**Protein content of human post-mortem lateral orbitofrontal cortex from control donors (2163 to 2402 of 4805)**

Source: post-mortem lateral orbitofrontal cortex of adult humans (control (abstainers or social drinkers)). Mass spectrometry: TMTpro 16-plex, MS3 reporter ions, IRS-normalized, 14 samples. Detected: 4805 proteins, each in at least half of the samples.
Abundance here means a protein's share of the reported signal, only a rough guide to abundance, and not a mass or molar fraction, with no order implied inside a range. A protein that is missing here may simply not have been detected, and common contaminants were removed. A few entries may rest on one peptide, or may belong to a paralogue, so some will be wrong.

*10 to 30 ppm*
- ABHD6 Monoacylglycerol lipase ABHD6
- ABI1 Abl interactor 1
- ACSBG1 Long-chain-fatty-acid--CoA ligase ACSBG1
- ACSF3 Malonate--CoA ligase ACSF3, mitochondrial
- ACSS3 Acyl-CoA synthetase short-chain family member 3, mitochondrial
- ADAM10 Disintegrin and metalloproteinase domain-containing protein 10
- ADAM11 Disintegrin and metalloproteinase domain-containing protein 11
- ADCY1 Adenylate cyclase type 1
- ADO 2-aminoethanethiol dioxygenase
- ADPRS ADP-ribosylhydrolase ARH3
- ADRM1 Proteasomal ubiquitin receptor ADRM1
- AGPAT5 1-acyl-sn-glycerol-3-phosphate acyltransferase epsilon
- AK2 Adenylate kinase 2, mitochondrial
- AKAP5 A-kinase anchor protein 5
- AKAP7 A-kinase anchor protein 7 isoforms alpha and beta
- ALYREF THO complex subunit 4
- APBA1 Amyloid-beta A4 precursor protein-binding family A member 1
- API5 Apoptosis inhibitor 5
- APLP1 Amyloid beta precursor like protein 1
- ARHGAP21 Rho GTPase-activating protein 21
- ARHGDIB Rho GDP-dissociation inhibitor 2
- ARL15 ADP-ribosylation factor-like protein 15
- ARL6IP1 ADP-ribosylation factor-like protein 6-interacting protein 1
- ARMCX3 Armadillo repeat-containing X-linked protein 3
- ASPH Aspartyl/asparaginyl beta-hydroxylase
- ATAT1 Alpha-tubulin N-acetyltransferase 1
- ATG3 Ubiquitin-like-conjugating enzyme ATG3
- ATP6AP2 Renin receptor
- ATP6V1G1 V-type proton ATPase subunit G 1
- ATP8A2 Phospholipid-transporting ATPase IB
- BAG3 BAG family molecular chaperone regulator 3
- BBOX1 Gamma-butyrobetaine dioxygenase
- BMERB1 bMERB domain-containing protein 1
- C2CD2L Phospholipid transfer protein C2CD2L
- CACNA1E Voltage-dependent R-type calcium channel subunit alpha-1E
- CACNA2D2 Voltage-dependent calcium channel subunit alpha-2/delta-2
- CARM1 Histone-arginine methyltransferase CARM1
- CBX3 Chromobox protein homolog 3
- CCDC136 Coiled-coil domain-containing protein 136
- CD44 CD44 antigen
- CDK5RAP3 CDK5 regulatory subunit-associated protein 3
- CDV3 Protein CDV3 homolog
- CHID1 Chitinase domain-containing protein 1
- CHMP2A Charged multivesicular body protein 2a
- CHMP7 Charged multivesicular body protein 7
- CHP1 Calcineurin B homologous protein 1
- CIAPIN1 Anamorsin
- CKAP4 Cytoskeleton-associated protein 4
- CMTM4 CKLF-like MARVEL transmembrane domain-containing protein 4
- COL6A1 Collagen alpha-1(VI) chain
- CP Ceruloplasmin
- CPOX Oxygen-dependent coproporphyrinogen-III oxidase, mitochondrial
- CRABP1 Cellular retinoic acid-binding protein 1
- CRTC1 CREB-regulated transcription coactivator 1
- CYP46A1 Cholesterol 24-hydroxylase
- DAG1 Dystroglycan 1
- DDOST Dolichyl-diphosphooligosaccharide--protein glycosyltransferase 48 kDa subunit
- DGKZ Diacylglycerol kinase zeta
- DIP2C Disco-interacting protein 2 homolog C
- DLGAP2 Disks large-associated protein 2
- DLGAP4 Disks large-associated protein 4
- DMD Dystrophin
- DNAJC7 DnaJ homolog subfamily C member 7
- DNM2 Dynamin-2
- DOCK9 Dedicator of cytokinesis protein 9
- EIF3F Eukaryotic translation initiation factor 3 subunit F
- EIF3H Eukaryotic translation initiation factor 3 subunit H
- EIF3I Eukaryotic translation initiation factor 3 subunit I
- EIF4A3 Eukaryotic initiation factor 4A-III
- ELMO1 Engulfment and cell motility protein 1
- ENAH Protein enabled homolog
- EPS15 Epidermal growth factor receptor substrate 15
- ERC1 ELKS/Rab6-interacting/CAST family member 1
- ETHE1 Persulfide dioxygenase ETHE1, mitochondrial
- FAF2 FAS-associated factor 2
- FAIM2 Protein lifeguard 2
- FAM3C Protein FAM3C
- FLII Protein flightless-1 homolog
- FLNB Filamin-B
- FUS RNA-binding protein FUS
- GAMT Guanidinoacetate N-methyltransferase
- GAPVD1 GTPase-activating protein and VPS9 domain-containing protein 1
- GCA Grancalcin
- GDPD1 Lysophospholipase D GDPD1
- GET4 Golgi to ER traffic protein 4 homolog
- GFUS GDP-L-fucose synthase
- GGH Gamma-glutamyl hydrolase
- GHITM Growth hormone-inducible transmembrane protein
- GLIPR2 Golgi-associated plant pathogenesis-related protein 1
- GNG10 Guanine nucleotide-binding protein G(I)/G(S)/G(O) subunit gamma-10
- GPR37L1 G-protein coupled receptor 37-like 1
- GRIK1 Glutamate receptor ionotropic, kainate 1
- GSK3B Glycogen synthase kinase-3 beta
- GSTZ1 Maleylacetoacetate isomerase
- H2AC4 Histone H2A type 1-B/E
- HAPLN4 Hyaluronan and proteoglycan link protein 4
- HEXB Beta-hexosaminidase subunit beta
- HMGA1 High mobility group protein HMG-I/HMG-Y
- HRG Histidine-rich glycoprotein
- IAH1 Isoamyl acetate-hydrolyzing esterase 1 homolog
- IGHG3 Immunoglobulin heavy constant gamma 3
- ISCA1 Iron-sulfur cluster assembly 1 homolog, mitochondrial
- ISOC1 Isochorismatase domain-containing protein 1
- ISOC2 Isochorismatase domain-containing protein 2
- KCNA1 Potassium voltage-gated channel subfamily A member 1
- KPNA4 Importin subunit alpha-3
- KYAT1 Kynurenine--oxoglutarate transaminase 1
- LAMA2 Laminin subunit alpha-2
- LARS2 Leucine--tRNA ligase, mitochondrial
- LIMS1 LIM and senescent cell antigen-like-containing domain protein 1
- LMAN1 Protein ERGIC-53
- LMAN2 Vesicular integral-membrane protein VIP36
- LYPLA2 Acyl-protein thioesterase 2
- LZIC Protein LZIC
- MACROH2A2 Core histone macro-H2A.2
- MAGI1 Membrane-associated guanylate kinase, WW and PDZ domain-containing protein 1
- MANF Mesencephalic astrocyte-derived neurotrophic factor
- MAP7D1 MAP7 domain-containing protein 1
- MESD LRP chaperone MESD
- MFSD6 Major facilitator superfamily domain-containing protein 6
- MLYCD Malonyl-CoA decarboxylase, mitochondrial
- MMAB Corrinoid adenosyltransferase MMAB
- MSI2 RNA-binding protein Musashi homolog 2
- MT-ND4 NADH-ubiquinone oxidoreductase chain 4
- MT-ND5 NADH-ubiquinone oxidoreductase chain 5
- MTFR1L Mitochondrial fission regulator 1-like
- MTMR1 Phosphatidylinositol-3-phosphate phosphatase MTMR1
- MTMR2 Phosphatidylinositol-3,5-bisphosphate 3-phosphatase MTMR2
- MXRA7 Matrix-remodeling-associated protein 7
- NACA Nascent polypeptide-associated complex subunit alpha, muscle-specific form
- NAPEPLD N-acyl-phosphatidylethanolamine-hydrolyzing phospholipase D
- NEDD4L E3 ubiquitin-protein ligase NEDD4-like
- NID2 Nidogen-2
- NOMO1 BOS complex subunit NOMO1
- NOP56 Nucleolar protein 56
- NPC2 NPC intracellular cholesterol transporter 2
- NPTX2 Neuronal pentraxin-2
- NRBP1 Nuclear receptor-binding protein
- NUCB2 Nucleobindin-2
- OSTF1 Osteoclast-stimulating factor 1
- PCBP4 Poly(rC)-binding protein 4
- PDLIM5 PDZ and LIM domain protein 5
- PEF1 Peflin
- PEX14 Peroxisomal membrane protein PEX14
- PGM2 Phosphopentomutase
- PGP Glycerol-3-phosphate phosphatase
- PGRMC2 Membrane-associated progesterone receptor component 2
- PIK3R4 Phosphoinositide 3-kinase regulatory subunit 4
- PITPNC1 Cytoplasmic phosphatidylinositol transfer protein 1
- PITPNM3 Membrane-associated phosphatidylinositol transfer protein 3
- PLCL2 Inactive phospholipase C-like protein 2
- PLCXD3 PI-PLC X domain-containing protein 3
- PLD3 5'-3' exonuclease PLD3
- PLIN3 Perilipin-3
- PLXNC1 Plexin-C1
- PPIH Peptidyl-prolyl cis-trans isomerase H
- PPM1G Protein phosphatase 1G
- PPP1CC Serine/threonine-protein phosphatase PP1-gamma catalytic subunit
- PRELP Prolargin
- PRKAA1 5'-AMP-activated protein kinase catalytic subunit alpha-1
- PRKAG1 5'-AMP-activated protein kinase subunit gamma-1
- PRKAR1B cAMP-dependent protein kinase type I-beta regulatory subunit
- PRPSAP2 Phosphoribosyl pyrophosphate synthase-associated protein 2
- PSD PH and SEC7 domain-containing protein 1
- PSMD9 26S proteasome non-ATPase regulatory subunit 9
- PTPRE Receptor-type tyrosine-protein phosphatase epsilon
- RAB31 Ras-related protein Rab-31
- RAB37 Ras-related protein Rab-37
- RAB8A Ras-related protein Rab-8A
- RAE1 mRNA export factor RAE1
- RALB Ras-related protein Ral-B
- RALBP1 RalA-binding protein 1
- RASA2 Ras GTPase-activating protein 2
- RHOG Rho-related GTP-binding protein RhoG
- RHOT1 Mitochondrial Rho GTPase 1
- RMND1 Required for meiotic nuclear division protein 1 homolog
- RPA1 Replication protein A 70 kDa DNA-binding subunit
- RPL30 Large ribosomal subunit protein eL30
- RPL32 Large ribosomal subunit protein eL32
- RPL38 Large ribosomal subunit protein eL38
- RPL9 Large ribosomal subunit protein uL6
- RPS23 Small ribosomal subunit protein uS12
- RPS5 Small ribosomal subunit protein uS7
- RPS6KA2 Ribosomal protein S6 kinase alpha-2
- RSU1 Ras suppressor protein 1
- S100A11 Protein S100-A11
- SAFB Scaffold attachment factor B1
- SCN1B Sodium channel regulatory subunit beta-1
- SCO1 Protein SCO1 homolog, mitochondrial
- SEC62 Translocation protein SEC62
- SEMA4D Semaphorin-4D
- SEZ6L2 Seizure 6-like protein 2
- SF3B2 Splicing factor 3B subunit 2
- SF3B3 Splicing factor 3B subunit 3
- SHC3 SHC-transforming protein 3
- SKIC3 Superkiller complex protein 3
- SKIC8 Superkiller complex protein 8
- SLC16A1 Monocarboxylate transporter 1
- SLC25A1 Tricarboxylate transport protein, mitochondrial
- SLC30A9 Proton-coupled zinc antiporter SLC30A9, mitochondrial
- SLC39A6 Zinc transporter ZIP6
- SMAP2 Stromal membrane-associated protein 2
- SNRPGP15 Putative small nuclear ribonucleoprotein G-like protein 15
- SNTB2 Beta-2-syntrophin
- SNX27 Sorting nexin-27
- SNX9 Sorting nexin-9
- SPECC1 Cytospin-B
- SPG7 Mitochondrial inner membrane m-AAA protease component paraplegin
- SPR Sepiapterin reductase
- SRSF7 Serine/arginine-rich splicing factor 7
- SRSF9 Serine/arginine-rich splicing factor 9
- STRN Striatin
- STXBP3 Syntaxin-binding protein 3
- SUOX Sulfite oxidase, mitochondrial
- TACO1 Translational activator of cytochrome c oxidase 1
- TBC1D17 TBC1 domain family member 17
- TBCC Tubulin-specific chaperone C
- TBCE Tubulin-specific chaperone E
- TECPR1 Tectonin beta-propeller repeat-containing protein 1
- THRAP3 Thyroid hormone receptor-associated protein 3
- TM9SF2 Transmembrane 9 superfamily member 2
- TMEM109 Voltage-gated monoatomic cation channel TMEM109
- TMEM205 Transmembrane protein 205
- TOMM40L Mitochondrial import receptor subunit TOM40B
- TOP2B DNA topoisomerase 2-beta
- TRAPPC9 Trafficking protein particle complex subunit 9
- TRIM32 E3 ubiquitin-protein ligase TRIM32
- UBA5 Ubiquitin-like modifier-activating enzyme 5
- UBAP2L Ubiquitin-associated protein 2-like
- UBE4A Ubiquitin conjugation factor E4 A
- UBL4A Ubiquitin-like protein 4A
- UFD1 Ubiquitin recognition factor in ER-associated degradation protein 1
- UNC13C Protein unc-13 homolog C
- UQCR10 Cytochrome b-c1 complex subunit 9
- USP47 Ubiquitin carboxyl-terminal hydrolase 47
- VPS13D Intermembrane lipid transfer protein VPS13D
- WDFY1 WD repeat and FYVE domain-containing protein 1
- WNK1 Serine/threonine-protein kinase WNK1
- ZFYVE21 Zinc finger FYVE domain-containing protein 21
- ZYX Zyxin